== Drosophila melanogaster sqh (Myosin regulatory light chain sqh) ==

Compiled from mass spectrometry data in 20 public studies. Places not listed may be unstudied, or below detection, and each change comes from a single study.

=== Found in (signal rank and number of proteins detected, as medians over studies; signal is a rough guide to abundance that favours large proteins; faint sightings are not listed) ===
- S2 cells: no. 340 of 1400 (1 study)
- S2 cells (Drosophila melanogaster with Cricket paralysis virus): no. 380 of 1400 (1 study)
- testis: no. 910 of 5700 (1 study)
- prepupa: no. 1000 of 6900 (1 study)
- midgut: no. 670 of 1900 (2 studies, 440 to 900)
- preblastoderm embryo extract: no. 780 of 2500 (1 study)
- male accessory gland: no. 670 of 1500 (1 study)
- whole body: no. 1300 of 4900 (2 studies, 810 to 1700)
- flight muscle: no. 1000 of 2200 (1 study)
- head: no. 1600 of 5300 (3 studies, 1400 to 1900)
- larva: no. 1700 of 5100 (2 studies, 900 to 2500)
- female reproductive tract: no. 1000 of 1700 (1 study)
- S2R+ cells: no. 2800 of 4200 (1 study)

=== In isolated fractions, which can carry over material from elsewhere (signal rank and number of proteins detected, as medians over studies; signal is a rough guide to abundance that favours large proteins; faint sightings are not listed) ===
- L2-4 cells, final pellet: no. 150 of 3300 (1 study)
- L2-4 cells, soluble nuclear extract: no. 240 of 3800 (1 study)
- L2-4 cells, chromatin: no. 270 of 3400 (1 study)
- L2-4 cells, cytoplasm: no. 310 of 3300 (1 study)
- L2-4 cells, membranes: no. 440 of 3900 (1 study)
- embryo, nucleus: no. 660 of 3600 (1 study)

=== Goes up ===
- salm knockdown vs wild type, in indirect flight muscles of adult Drosophila melanogaster: 3.7x (n=2)

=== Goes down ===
- P. entomophila infection (16 h) vs uninfected, in dissected guts of adult female Drosophila melanogaster: 1.5x (n=5)
- Fl(2)d knockdown vs lacZ control knockdown, in Drosophila S2R+ cells: 2.5x (n=4)
- Virilizer knockdown vs lacZ control knockdown, in Drosophila S2R+ cells: 2x (n=4)

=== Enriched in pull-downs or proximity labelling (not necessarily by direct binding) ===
- Vasa-GFP pull-down vs GFP alone, in anti-GFP pull-downs from ovaries of transgenic Drosophila melanogaster flies: 4.1x (n=3)
- formaldehyde crosslinked vs non-crosslinked, in oligo-dT polyA+ RNA pull-downs from Drosophila S2 cells: quantified only in FA (n=3)

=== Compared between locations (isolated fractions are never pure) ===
- jump muscle vs flight muscle, in Drosophila melanogaster: 1.9x higher (n=2)